# Human SGBS adipocytes treated with rosiglitazone for 8 days versus DMSO vehicle (rows 1–314 of 1256)

Differentiated human SGBS adipocytes received either the thiazolidinedione rosiglitazone or DMSO vehicle for 8 days. Rosiglitazone is a potent synthetic agonist of PPARγ, the nuclear receptor that drives adipocyte gene programmes. Here it serves as a reference for PPARγ activation.

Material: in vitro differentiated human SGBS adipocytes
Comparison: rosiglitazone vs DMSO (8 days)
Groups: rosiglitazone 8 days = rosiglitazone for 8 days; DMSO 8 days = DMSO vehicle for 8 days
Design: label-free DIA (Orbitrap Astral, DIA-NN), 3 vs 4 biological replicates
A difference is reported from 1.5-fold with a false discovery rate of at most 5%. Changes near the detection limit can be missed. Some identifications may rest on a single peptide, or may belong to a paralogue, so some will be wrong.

Of 8142 proteins compared, 592 were higher and 664 lower in “rosiglitazone 8 days” than in “DMSO 8 days”.

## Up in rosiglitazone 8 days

| Gene | Factor |
| --- | --- |
| OASL | 21× |
| PCK1 | 15× |
| RAB19 | 15× |
| UCP1 | 12× |
| IL1B | 10× |
| FCN1 | 8.7× |
| SV2A | 8.2× |
| ANGPTL4 | 8.2× |
| PDK4 | 7.4× |
| MMD | 6.3× |
| PKP2 | 5.8× |
| PLIN5 | 5.7× |
| GPAT3 | 5.6× |
| OAS1 | 5.6× |
| FAR2 | 5.6× |
| FYB1 | 5.6× |
| CD14 | 5.6× |
| KLHL31 | 5.4× |
| LPL | 5.2× |
| APOL6 | 5× |
| AKAP1 | 5× |
| PDZD2 | 5× |
| STX11 | 4.9× |
| SKAP2 | 4.8× |
| KLHL25 | 4.7× |
| RAB20 | 4.6× |
| ACSL4 | 4.5× |
| RBM24 | 4.4× |
| STON1 | 4.4× |
| PECAM1 | 4.3× |
| SLC27A3 | 4.3× |
| ADIPOQ | 4.2× |
| PDE1B | 4.1× |
| GSTA2/GSTA1 | 3.9× |
| PEMT | 3.9× |
| BBOX1 | 3.8× |
| SPON1 | 3.8× |
| MAGED4 | 3.7× |
| RNF125 | 3.7× |
| RAB38 | 3.6× |
| GARRE1 | 3.6× |
| SH2D3C | 3.6× |
| PRG4 | 3.5× |
| SRCIN1 | 3.5× |
| ZDHHC2 | 3.5× |
| MRAP | 3.5× |
| MCRIP2 | 3.4× |
| CPT1B | 3.4× |
| ST3GAL4 | 3.4× |
| BSCL2 | 3.4× |
| SLC22A3 | 3.4× |
| ACSM3 | 3.4× |
| TRABD2A | 3.3× |
| HEPACAM | 3.3× |
| KCNB1 | 3.3× |
| FGR | 3.3× |
| ITIH5 | 3.3× |
| PALD1 | 3.2× |
| KLHDC7A | 3.2× |
| CRLS1 | 3.2× |
| ADAM12 | 3.1× |
| CHCHD10 | 3× |
| NNAT | 3× |
| SLC4A4 | 3× |
| PREX1 | 3× |
| SGK2 | 3× |
| BHMT2 | 2.9× |
| HCAR3 | 2.9× |
| ABCG1 | 2.9× |
| PITPNC1 | 2.9× |
| HCAR2 | 2.8× |
| CNST | 2.8× |
| ACO1 | 2.8× |
| PLTP | 2.8× |
| FGF1 | 2.8× |
| NAV1 | 2.8× |
| ZNRF2 | 2.8× |
| PRKAR2B | 2.7× |
| SLC25A33 | 2.7× |
| SLC22A5 | 2.7× |
| PALMD | 2.7× |
| RSC1A1 | 2.7× |
| NT5DC3 | 2.7× |
| SLC7A8 | 2.7× |
| THRSP | 2.7× |
| SLC19A1 | 2.6× |
| SPRY3 | 2.6× |
| FHL1 | 2.6× |
| THYN1 | 2.6× |
| ACOX1 | 2.6× |
| MYZAP | 2.6× |
| SCAMP5 | 2.6× |
| DOCK11 | 2.6× |
| HOXA5 | 2.6× |
| PLA2R1 | 2.6× |
| PLA2G12A | 2.6× |
| POLD3 | 2.5× |
| ZNHIT1 | 2.5× |
| PRELID3B | 2.5× |
| FLVCR2 | 2.5× |
| DMAC2 | 2.5× |
| COX17 | 2.5× |
| ANKRD46 | 2.5× |
| FAR1 | 2.5× |
| NXPH4 | 2.5× |
| PLIN4 | 2.5× |
| C4A | 2.5× |
| PFKFB3 | 2.5× |
| CEBPA | 2.5× |
| GLRX2 | 2.5× |
| ILVBL | 2.5× |
| PPP1R1A | 2.4× |
| DHPS | 2.4× |
| REEP2 | 2.4× |
| NFU1 | 2.4× |
| SLC19A3 | 2.4× |
| TLE1 | 2.4× |
| C19orf12 | 2.4× |
| PPTC7 | 2.4× |
| TMEM53 | 2.3× |
| QPCT | 2.3× |
| MYMX | 2.3× |
| UQCC5 | 2.3× |
| CHCHD7 | 2.3× |
| NUS1 | 2.3× |
| L2HGDH | 2.3× |
| HLA-B | 2.3× |
| ANK3 | 2.3× |
| PRKCD | 2.3× |
| TRMT44 | 2.3× |
| SPAG1 | 2.3× |
| ELMOD3 | 2.3× |
| ANTKMT | 2.3× |
| FZD4 | 2.3× |
| PLCXD1 | 2.3× |
| DUSP23 | 2.3× |
| C1orf52 | 2.3× |
| FCRLA | 2.3× |
| REEP6 | 2.3× |
| HMGN5 | 2.2× |
| GRAMD1B | 2.2× |
| CPEB4 | 2.2× |
| LACTB2 | 2.2× |
| PPIP5K1 | 2.2× |
| MFSD9 | 2.2× |
| DDO | 2.2× |
| PNKD | 2.2× |
| PDK3 | 2.2× |
| CASP7 | 2.2× |
| SPRY1 | 2.1× |
| MEGF9 | 2.1× |
| TMEM268 | 2.1× |
| AMBRA1 | 2.1× |
| HNRNPC | 2.1× |
| SMIM26 | 2.1× |
| CLUH | 2.1× |
| ARL6IP1 | 2.1× |

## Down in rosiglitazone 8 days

| Gene name | Factor |
| --- | --- |
| ATP1A2 | 11× |
| CHI3L1 | 8.3× |
| TIMP4 | 7.4× |
| CLU | 7× |
| CYP4F22 | 6.4× |
| CLCA2 | 5.4× |
| XG | 5.4× |
| GLYAT | 4.9× |
| C1RL | 4.9× |
| NFASC | 4.8× |
| RELL1 | 4.6× |
| TPM4 | 4.5× |
| LAMB3 | 4.4× |
| PPL | 4.1× |
| ADH4 | 4.1× |
| MILR1 | 3.9× |
| EPS8L2 | 3.9× |
| PHKG1 | 3.8× |
| CRYAB | 3.8× |
| TPM2 | 3.8× |
| CYRIA | 3.7× |
| TPM3 | 3.6× |
| NID2 | 3.6× |
| PID1 | 3.5× |
| MXRA8 | 3.5× |
| TWF2 | 3.5× |
| SPON2 | 3.4× |
| ABCA6 | 3.4× |
| MRC2 | 3.4× |
| SNCG | 3.4× |
| SYNC | 3.3× |
| ACSL6 | 3.3× |
| PLXND1 | 3.3× |
| LYNX1 | 3.2× |
| TNIK | 3.2× |
| TPM1 | 3.2× |
| C5AR1 | 3.2× |
| CA12 | 3.1× |
| AACS | 3.1× |
| SHISA4 | 3× |
| COL15A1 | 3× |
| EPB41L1 | 3× |
| PIK3CD | 3× |
| SULT1A1 | 3× |
| CYGB | 2.9× |
| CYP1B1 | 2.9× |
| ABLIM3 | 2.9× |
| MAP2K6 | 2.9× |
| SH3PXD2B | 2.9× |
| FBLN2 | 2.9× |
| ENTREP3 | 2.9× |
| C1QTNF1 | 2.8× |
| LRRC8C | 2.8× |
| S100A4 | 2.8× |
| ARHGAP6 | 2.8× |
| RHOQ | 2.8× |
| VWA1 | 2.7× |
| NUAK1 | 2.7× |
| FHOD1 | 2.7× |
| PDZRN3 | 2.7× |
| CNTNAP1 | 2.7× |
| TIMP2 | 2.7× |
| SIDT2 | 2.7× |
| ANKRD35 | 2.6× |
| TYRO3 | 2.6× |
| CYBRD1 | 2.6× |
| DPT | 2.6× |
| AFAP1L1 | 2.6× |
| GPC6 | 2.6× |
| ERBB2 | 2.6× |
| ADAM15 | 2.6× |
| LUM | 2.6× |
| CDH6 | 2.6× |
| STEAP3 | 2.5× |
| COL3A1 | 2.5× |
| SLFN5 | 2.5× |
| TNS2 | 2.5× |
| TRIOBP | 2.5× |
| AHNAK2 | 2.5× |
| WLS | 2.5× |
| ZFAND3 | 2.5× |
| PLPP1 | 2.5× |
| LGALS9 | 2.5× |
| SERPINA3 | 2.4× |
| GASK1B | 2.4× |
| OLFML3 | 2.4× |
| ZBTB47 | 2.4× |
| CPM | 2.4× |
| LPIN1 | 2.4× |
| RTN2 | 2.4× |
| CYP2U1 | 2.4× |
| TRARG1 | 2.4× |
| MFAP4 | 2.4× |
| LAMA2 | 2.4× |
| KLF13 | 2.4× |
| MBOAT7 | 2.3× |
| TNFAIP2 | 2.3× |
| CD44 | 2.3× |
| LIMK1 | 2.3× |
| SARDH | 2.3× |
| MAOA | 2.3× |
| STXBP6 | 2.3× |
| TUBA1A | 2.3× |
| PKLR | 2.3× |
| GGT1 | 2.3× |
| SAMD9L | 2.3× |
| SOD2 | 2.3× |
| SGSH | 2.3× |
| AHNAK | 2.3× |
| PRELP | 2.3× |
| PLXNA3 | 2.2× |
| DSE | 2.2× |
| MICALL2 | 2.2× |
| C1S | 2.2× |
| ATP1A1 | 2.2× |
| DNAJB5 | 2.2× |
| CCDC9B | 2.2× |
| STARD13 | 2.2× |
| MYORG | 2.2× |
| CBX6 | 2.2× |
| DUSP14 | 2.2× |
| AS3MT | 2.2× |
| CREG1 | 2.2× |
| NEGR1 | 2.2× |
| COL6A1 | 2.2× |
| KIAA1217 | 2.2× |
| SLC2A5 | 2.2× |
| KDM5A | 2.2× |
| SRGAP1 | 2.2× |
| PPP1R3G | 2.2× |
| CERCAM | 2.2× |
| ACLY | 2.2× |
| IGSF8 | 2.1× |
| COMP | 2.1× |
| FSCN1 | 2.1× |
| WDFY2 | 2.1× |
| NDRG1 | 2.1× |
| HIP1R | 2.1× |
| CBR3 | 2.1× |
| PTX3 | 2.1× |
| PKM | 2.1× |
| NUDT4B | 2.1× |
| SERPINB7 | 2.1× |
| ENPP1 | 2.1× |
| UPP1 | 2.1× |
| ABI3BP | 2.1× |
| ARHGEF10 | 2.1× |
| TRIM47 | 2.1× |
| NHSL3 | 2.1× |
| SULT1A2 | 2.1× |
| TCTN1 | 2.1× |
| TMT1B | 2.1× |
| OSBPL5 | 2.1× |
| FAM110B | 2.1× |
| RRM1 | 2.1× |
| CTHRC1 | 2.1× |
| ECM2 | 2.1× |

UCP1, the thermogenic uncoupling protein of brown and beige fat, rises strongly, alongside PPARγ targets such as PCK1, PDK4, ANGPTL4, PLIN5, LPL and GPAT3. This fits the known ability of PPARγ agonists to induce a beige-like programme in human adipocytes. Decreases include ATP1A2, CHI3L1, TIMP4 and several tropomyosins.